**COL4A4 (Collagen alpha-4(IV) chain), Bos taurus**

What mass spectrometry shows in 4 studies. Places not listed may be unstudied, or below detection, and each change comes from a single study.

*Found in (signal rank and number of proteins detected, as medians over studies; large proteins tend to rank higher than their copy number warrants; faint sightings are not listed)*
* testis; no. 1000 of 4400 (1 study)
* anterior pituitary; no. 1900 of 3800 (1 study)

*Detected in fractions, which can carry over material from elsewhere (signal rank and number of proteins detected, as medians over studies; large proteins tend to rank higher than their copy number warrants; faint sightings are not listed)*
* bone, hydroxylamine extract of residue; no. 45 of 290 (1 study)
* ovarian cortex, decellularized extracellular matrix; no. 220 of 1900 (1 study)
* bone, hydroxylamine extract; no. 120 of 410 (1 study)
* ovarian medulla, decellularized extracellular matrix; no. 550 of 2200 (1 study)

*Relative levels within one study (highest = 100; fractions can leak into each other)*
* ovarian cortex decellularized extracellular matrix 100, ovarian medulla decellularized extracellular matrix 37

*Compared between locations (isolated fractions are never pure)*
* Bos taurus decellularized extracellular matrix | ovarian cortex vs ovarian medulla | 2.7-fold higher (n=10)